## SpoVR family protein (PA0586) in Pseudomonas aeruginosa

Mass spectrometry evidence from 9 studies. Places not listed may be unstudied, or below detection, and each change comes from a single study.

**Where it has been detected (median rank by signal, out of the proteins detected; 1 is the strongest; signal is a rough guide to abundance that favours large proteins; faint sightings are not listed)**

cultured cells: #1200 of 3300 (7 studies, 620 to 1900)
cultured cells (Pseudomonas aeruginosa with Pseudomonas phage WCHPA-P1): #1600 of 3400 (1 study)
cultured cells (Pseudomonas aeruginosa with Pseudomonas phage phiKZ): #1900 of 3000 (2 studies, 1800 to 2000)

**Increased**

Pseudomonas aeruginosa clinical isolate LESB58 grown in cation-adjusted Mueller-Hinton broth | hydrogen peroxide (2 h) vs untreated 2 h control | 2-fold (n=4)

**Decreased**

Pseudomonas aeruginosa clinical isolate LESB58 grown in cation-adjusted Mueller-Hinton broth | aztreonam (4 h) vs untreated 4 h control | 2.2-fold (n=4)
Pseudomonas aeruginosa clinical isolate LESB58 grown in cation-adjusted Mueller-Hinton broth | piperacillin (4 h) vs untreated 4 h control | 1.9-fold (n=4)
Pseudomonas aeruginosa cultured in LB medium to early stationary phase | oxaborole-resistant mutant 5 vs wild type | 1.8-fold (n=4)
Pseudomonas aeruginosa cultured in LB medium to early stationary phase | oxaborole-resistant mutant 7 vs wild type | 1.9-fold (n=4)
Pseudomonas aeruginosa cultured in LB medium to early stationary phase | oxaborole-resistant mutant 10 vs wild type | 3-fold (n=4)
Pseudomonas aeruginosa cultured in LB medium to early stationary phase | oxaborole-resistant mutant 11 vs wild type | 4.8-fold (n=4)